EML1 – Uncharacterized protein in Gallus gallus

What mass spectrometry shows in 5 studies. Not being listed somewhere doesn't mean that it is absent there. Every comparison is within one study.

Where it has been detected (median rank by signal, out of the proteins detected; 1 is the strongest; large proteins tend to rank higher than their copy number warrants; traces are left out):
brain | rank 1400 of 6300 (1 study)
embryonic fibroblasts | rank 970 of 2300 (1 study)
breast muscle | rank 760 of 1300 (1 study)
bursa of Fabricius (Gallus gallus with Reticuloendotheliosis virus) | rank 2700 of 5600 (1 study)
chondrogenic micromass culture | rank 3700 of 5900 (1 study)

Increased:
day 15 vs day 1 of chondrogenic culture, in chondrogenic micromass cultures from chicken embryonic limb bud chondroprogenitor cells: 2.8× (n=3)
day 6 vs day 1 of chondrogenic culture, in chondrogenic micromass cultures from chicken embryonic limb bud chondroprogenitor cells: 3.8× (n=3)